Equus caballus MSI2, musashi RNA-binding protein 2

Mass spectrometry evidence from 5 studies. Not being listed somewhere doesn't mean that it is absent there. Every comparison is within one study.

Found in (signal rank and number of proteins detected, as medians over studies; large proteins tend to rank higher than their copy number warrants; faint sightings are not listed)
* left ventricle — rank 1600 of 3600 (2 studies, 1300 to 1900)
* right atrium — rank 1700 of 3900 (2 studies, 1300 to 2000)
* left atrium — rank 1700 of 3800 (2 studies, 1500 to 2000)
* right ventricle — rank 2100 of 4600 (1 study)
* articular cartilage — rank 1700 of 3000 (1 study)
* myofibroblasts — rank 2200 of 3200 (1 study)
* superficial digital flexor tendon — rank 2600 of 4600 (1 study)